== Solute carrier family 13 (sodium/sulfate symporters), member 4 (Slc13a4), Mus musculus [Q8BZ82] ==

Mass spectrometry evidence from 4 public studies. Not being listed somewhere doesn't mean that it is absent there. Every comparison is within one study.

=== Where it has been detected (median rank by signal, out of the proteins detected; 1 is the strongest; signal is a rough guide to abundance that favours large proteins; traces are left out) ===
* circle of Willis — #1000 of 4000 (1 study)
* brain endothelial cells — #2500 of 7200 (1 study)
* forebrain — #4400 of 7600 (1 study)
* brain — #6800 of 9900 (1 study)